## pckA, Phosphoenolpyruvate carboxykinase (ATP) in Flavobacterium johnsoniae

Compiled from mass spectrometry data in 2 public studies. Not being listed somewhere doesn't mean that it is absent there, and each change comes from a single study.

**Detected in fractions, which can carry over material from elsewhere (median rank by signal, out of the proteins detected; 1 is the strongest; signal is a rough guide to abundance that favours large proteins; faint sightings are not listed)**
• cultured cells, soluble fraction [no. 63 of 2400 (1 study)]
• cultured cells, culture medium [no. 54 of 1200 (1 study)]
• cultured cells, outer membrane [no. 200 of 1800 (1 study)]
• cultured cells, membranes [no. 280 of 1800 (1 study)]